== TG 12:0_32:2 ==

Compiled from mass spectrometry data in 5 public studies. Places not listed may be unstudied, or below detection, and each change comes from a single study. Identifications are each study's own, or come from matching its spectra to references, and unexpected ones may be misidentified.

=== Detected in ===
* blood plasma (Homo sapiens) | 3 studies
* blood serum (Homo sapiens) | 1 study

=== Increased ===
* TLR4 ligand (48 h) vs no ligand, both preloaded with acetylated LDL, in bone marrow-derived macrophages from male C57BL/6J mice: quantified only in TLR4 + AcLDL (n=4)